Drosophila melanogaster Rbp – RIM-binding protein, isoform F

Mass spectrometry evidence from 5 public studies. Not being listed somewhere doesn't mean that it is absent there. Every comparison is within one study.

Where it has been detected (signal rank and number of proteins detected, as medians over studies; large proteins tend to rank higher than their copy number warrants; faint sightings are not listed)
• head [#1100 of 5300 (3 studies, 750 to 1100)]

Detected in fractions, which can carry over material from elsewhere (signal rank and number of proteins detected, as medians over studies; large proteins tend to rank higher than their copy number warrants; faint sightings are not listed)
• brain, mitochondria [#310 of 2000 (1 study)]

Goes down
• indirect flight muscles of adult Drosophila melanogaster; salm knockdown vs wild type: 2.1x (n=2)